Title: Proteome of human mobilized peripheral blood CD34+ stem and progenitor cells (rows 1–268 of 6972)

Healthy donors were given mobilizing treatment to release hematopoietic stem and progenitor cells into the bloodstream. CD34+ cells were then isolated from the blood magnetically and analysed whole by label-free proteomics after high-pH peptide fractionation. These cells are the normal counterpart commonly used as a reference for acute myeloid leukemia blasts.

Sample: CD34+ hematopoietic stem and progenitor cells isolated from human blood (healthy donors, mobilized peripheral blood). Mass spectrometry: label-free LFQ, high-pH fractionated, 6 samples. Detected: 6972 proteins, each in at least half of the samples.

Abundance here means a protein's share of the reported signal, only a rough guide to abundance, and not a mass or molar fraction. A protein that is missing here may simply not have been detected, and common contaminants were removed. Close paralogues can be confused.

1. ACTG1 [P63261]  1.5%
2. ENO1 [P06733]  1%
3. MYH9 [P35579]  0.91%
4. VIM [P08670]  0.8%
5. GAPDH [P04406]  0.7%
6. PGK1 [P00558]  0.6%
7. H2BC18/H2BC9 [Q5QNW6]  0.58%
8. TLN1 [Q9Y490]  0.57%
9. HSPA8 [P11142]  0.54%
10. HNRNPA2B1 [P22626]  0.53%
11. H1-3 [P16402]  0.52%
12. HSP90AB1 [P08238]  0.52%
13. AHNAK [Q09666]  0.51%
14. ALDOA [P04075]  0.5%
15. MSN [P26038]  0.5%
16. FLNA [P21333]  0.49%
17. PKM [P14618]  0.48%
18. HNRNPU [Q00839]  0.45%
19. HNRNPA1 [P09651]  0.43%
20. PRDX1 [Q06830]  0.42%
21. NCL [P19338]  0.41%
22. PPIA [P62937]  0.41%
23. LCP1 [P13796]  0.4%
24. EEF1A1/EEF1A1P5 [P68104]  0.4%
25. TUBA1B [P68363]  0.4%
26. TKT [P29401]  0.38%
27. EEF2 [P13639]  0.37%
28. PFN1 [P07737]  0.37%
29. HSPD1 [P10809]  0.36%
30. CFL1 [P23528]  0.36%
31. CAT [P04040]  0.34%
32. HMGB2 [P26583]  0.33%
33. H4C1 [P62805]  0.33%
34. TALDO1 [P37837]  0.33%
35. HNRNPK [P61978]  0.31%
36. LMNB1 [P20700]  0.31%
37. TPM3 [P06753]  0.31%
38. ATP5F1A [P25705]  0.31%
39. TUBB4B [P68371]  0.31%
40. TPI1 [P60174]  0.29%
41. H1-5 [P16401]  0.29%
42. XRCC6 [P12956]  0.28%
43. TMSB4X [P62328]  0.28%
44. MDH2 [P40926]  0.28%
45. HSP90AA1 [P07900]  0.28%
46. HMGB1/HMGB1P1 [P09429]  0.28%
47. HNRNPM [P52272]  0.27%
48. NUMA1 [Q14980]  0.27%
49. ATP5F1B [P06576]  0.26%
50. LDHA [P00338]  0.26%
51. H2AX [P16104]  0.25%
52. HNRNPC [P07910]  0.25%
53. ANXA1 [P04083]  0.25%
54. XRCC5 [P13010]  0.25%
55. PARP1 [P09874]  0.25%
56. PRKDC [P78527]  0.24%
57. PDIA3 [P30101]  0.24%
58. HSPA1A [P08107]  0.24%
59. LDHB [P07195]  0.24%
60. NPM1 [P06748]  0.23%
61. CLTC [Q00610]  0.23%
62. HSPA5 [P11021]  0.22%
63. VCP [P55072]  0.22%
64. SERPINB1 [P30740]  0.21%
65. GSTP1 [P09211]  0.21%
66. GPI [P06744]  0.21%
67. ARHGDIB [P52566]  0.2%
68. MACROH2A1 [O75367]  0.2%
69. CAP1 [Q01518]  0.2%
70. TAGLN2 [P37802]  0.2%
71. NONO [Q15233]  0.19%
72. HSPA9 [P38646]  0.19%
73. ANXA6 [P08133]  0.19%
74. UBA1 [P22314]  0.19%
75. STMN1 [P16949]  0.19%
76. YWHAZ [P63104]  0.19%
77. CALR [P27797]  0.19%
78. P4HB [P07237]  0.19%
79. HNRNPA3 [P51991]  0.18%
80. S100A9 [P06702]  0.18%
81. HSP90B1 [P14625]  0.18%
82. RPS3A [P61247]  0.17%
83. RPS4X [P62701]  0.17%
84. TUFM [P49411]  0.17%
85. CCT8 [P50990]  0.17%
86. HNRNPL [P14866]  0.17%
87. H2AC6 [Q93077]  0.17%
88. FLNB [O75369]  0.16%
89. DHX9 [Q08211]  0.16%
90. YWHAE [P62258]  0.16%
91. IDH2 [P48735]  0.16%
92. PLEC [Q15149]  0.16%
93. KHSRP [Q92945]  0.16%
94. ACTN4 [O43707]  0.16%
95. CLIC1 [O00299]  0.16%
96. DYNC1H1 [Q14204]  0.15%
97. RPL4 [P36578]  0.15%
98. STIP1 [P31948]  0.15%
99. H1-4 [P10412]  0.15%
100. LYZ [P61626]  0.15%
101. PTBP1 [P26599]  0.15%
102. RPS3 [P23396]  0.15%
103. RPL3 [P39023]  0.15%
104. PTMA [P06454]  0.15%
105. LMNB2 [Q03252]  0.15%
106. ILF3 [Q12906]  0.14%
107. TCP1 [P17987]  0.14%
108. TRIM28 [Q13263]  0.14%
109. NME2 [P22392]  0.14%
110. H3C15/H3-4 [Q71DI3]  0.14%
111. SFPQ [P23246]  0.14%
112. HNRNPD [Q14103]  0.14%
113. MATR3 [P43243]  0.14%
114. WDR1 [O75083]  0.14%
115. MTHFD1 [P11586]  0.14%
116. GANAB [Q14697]  0.14%
117. RAN [P62826]  0.14%
118. GDI2 [P50395]  0.14%
119. RPS7 [P62081]  0.14%
120. PCBP1 [Q15365]  0.14%
121. RPLP0/RPLP0P6 [P05388]  0.14%
122. H1-2 [P16403]  0.13%
123. ANXA2 [P07355]  0.13%
124. PSME1 [Q06323]  0.13%
125. PA2G4 [Q9UQ80]  0.13%
126. HADHA [P40939]  0.13%
127. CCT4 [P50991]  0.13%
128. PGAM1 [P18669]  0.13%
129. TPR [P12270]  0.13%
130. SPTBN1 [Q01082]  0.13%
131. APEX1 [P27695]  0.13%
132. DDX39B [Q13838]  0.13%
133. SND1 [Q7KZF4]  0.13%
134. H2AC18/H2AC20 [Q6FI13]  0.13%
135. CCT2 [P78371]  0.13%
136. RPSA [P08865]  0.13%
137. S100A8 [P05109]  0.12%
138. SYNCRIP [O60506]  0.12%
139. CCT3 [P49368]  0.12%
140. RPS11 [P62280]  0.12%
141. PARK7 [Q99497]  0.12%
142. SOD1 [P00441]  0.12%
143. RBMX [P38159]  0.12%
144. SPTAN1 [Q13813]  0.12%
145. TMSB10 [P63313]  0.12%
146. RPL7A [P62424]  0.12%
147. CCT5 [P48643]  0.12%
148. PPIB [P23284]  0.12%
149. CAPZB [P47756]  0.12%
150. RPL8 [P62917]  0.12%
151. EPRS1 [P07814]  0.11%
152. IQGAP1 [P46940]  0.11%
153. LGALS1 [P09382]  0.11%
154. CCT6A [P40227]  0.11%
155. RPL5 [P46777]  0.11%
156. PHGDH [O43175]  0.11%
157. CORO1A [P31146]  0.11%
158. S100A4 [P26447]  0.11%
159. HSPE1 [P61604]  0.11%
160. RPL26 [P61254]  0.11%
161. RPS8 [P62241]  0.11%
162. HP1BP3 [Q5SSJ5]  0.11%
163. FABP5 [Q01469]  0.11%
164. IQGAP2 [Q13576]  0.11%
165. AK2 [P54819]  0.11%
166. H1-0 [P07305]  0.11%
167. MCM6 [Q14566]  0.11%
168. ANP32A [P39687]  0.11%
169. CCT7 [Q99832]  0.11%
170. MDH1 [P40925]  0.11%
171. RPS2 [P15880]  0.11%
172. LRPPRC [P42704]  0.11%
173. TUBB [P07437]  0.1%
174. RACK1 [P63244]  0.1%
175. RPL10 [P27635]  0.1%
176. PRDX3 [P30048]  0.1%
177. EIF3A [Q14152]  0.1%
178. RPN1 [P04843]  0.1%
179. RCC2 [Q9P258]  0.1%
180. PLIN3 [O60664]  0.1%
181. PHB2 [Q99623]  0.1%
182. ACO2 [Q99798]  0.1%
183. YWHAG [P61981]  0.1%
184. ANXA5 [P08758]  0.1%
185. RPL6 [Q02878]  0.1%
186. PGD [P52209]  0.1%
187. PEBP1 [P30086]  0.099%
188. SMC1A [Q14683]  0.099%
189. RAC2 [P15153]  0.099%
190. RPL13 [P26373]  0.098%
191. MPO [P05164]  0.097%
192. KPNB1 [Q14974]  0.097%
193. ACTR3 [P61158]  0.096%
194. ACLY [P53396]  0.096%
195. LTA4H [P09960]  0.096%
196. MYL6 [P60660]  0.096%
197. FBL [P22087]  0.096%
198. IFI16 [Q16666]  0.096%
199. ANP32B [Q92688]  0.096%
200. ATIC [P31939]  0.095%
201. RPS19 [P39019]  0.095%
202. RNH1 [P13489]  0.095%
203. GLUD1 [P00367]  0.095%
204. HNRNPR [O43390]  0.094%
205. MCM7 [P33993]  0.093%
206. NOP56 [O00567]  0.092%
207. SEPTIN7 [Q16181]  0.091%
208. RPS13 [P62277]  0.091%
209. RPS6 [P62753]  0.091%
210. PML [P29590]  0.091%
211. PRDX2 [P32119]  0.091%
212. MCM4 [P33991]  0.091%
213. SRSF3 [P84103]  0.09%
214. HSPB1 [P04792]  0.09%
215. PSME2 [Q9UL46]  0.089%
216. TMPO [P42166]  0.089%
217. VCL [P18206]  0.088%
218. PDCD6IP [Q8WUM4]  0.088%
219. MNDA [P41218]  0.088%
220. PDIA6 [Q15084]  0.087%
221. RALY [Q9UKM9]  0.087%
222. RPL28 [P46779]  0.087%
223. RPS18 [P62269]  0.087%
224. IMMT [Q16891]  0.087%
225. GSN [P06396]  0.086%
226. PHB1 [P35232]  0.086%
227. RPS12 [P25398]  0.086%
228. NASP [P49321]  0.086%
229. HSPA4 [P34932]  0.085%
230. HINT1 [P49773]  0.085%
231. SERBP1 [Q8NC51]  0.085%
232. HNRNPH1 [P31943]  0.085%
233. RPL15 [P61313]  0.084%
234. CAPZA1 [P52907]  0.084%
235. EIF5A/EIF5AL1/EIF5A2 [P63241]  0.083%
236. RPS20 [P60866]  0.083%
237. SUPT16H [Q9Y5B9]  0.082%
238. RPS16 [P62249]  0.082%
239. RANBP2 [P49792]  0.081%
240. PDIA4 [P13667]  0.081%
241. SMC3 [Q9UQE7]  0.081%
242. RAD50 [Q92878]  0.081%
243. MCM3 [P25205]  0.081%
244. ETFA [P13804]  0.081%
245. RPS9 [P46781]  0.08%
246. PRPF8 [Q6P2Q9]  0.08%
247. SF3B3 [Q15393]  0.08%
248. RPL7 [P18124]  0.08%
249. EZR [P15311]  0.08%
250. MCM2 [P49736]  0.079%
251. DDX5 [P17844]  0.079%
252. SNRNP200 [O75643]  0.079%
253. DDX17 [Q92841]  0.079%
254. ETFB [P38117]  0.079%
255. GART [P22102]  0.078%
256. EIF4A3 [P38919]  0.078%
257. MYO18A [Q92614]  0.078%
258. EEF1G [P26641]  0.078%
259. SF3B1 [O75533]  0.078%
260. RPS14 [P62263]  0.078%
261. ARPC1B [O15143]  0.078%
262. HNRNPA0 [Q13151]  0.078%
263. RPLP2 [P05387]  0.077%
264. B2M [P61769]  0.077%
265. RPS5 [P46782]  0.076%
266. RPS23 [P62266]  0.076%
267. IMPDH2 [P12268]  0.075%
268. SRSF1 [Q07955]  0.075%

The most abundant proteins are cytoskeletal (actin, myosin-9, vimentin, talin, moesin), glycolytic enzymes (enolase, GAPDH, PGK1, aldolase, pyruvate kinase), histones and hnRNPs, as expected for proliferating blood progenitors. Leukocyte-specific plastin-2 and the peroxide-detoxifying enzyme catalase also rank high.